Rmet_4745 (Short-chain dehydrogenase/reductase SDR), Cupriavidus metallidurans

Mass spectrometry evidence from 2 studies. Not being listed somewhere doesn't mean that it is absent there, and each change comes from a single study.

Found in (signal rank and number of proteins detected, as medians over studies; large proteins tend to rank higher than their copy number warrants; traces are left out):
- cultured cells | rank 880 of 1900 (2 studies, 830 to 930)

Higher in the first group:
- Cupriavidus metallidurans CH34 cells in mineral water; copper ions (2 days) vs untreated: 4.8× (n=3)
- Cupriavidus metallidurans CH34 cells in mineral water; copper ions (3 days) vs untreated: 4.8× (n=3)
- Cupriavidus metallidurans CH34 cells in mineral water; copper ions (4 days) vs untreated: 3.8× (n=3)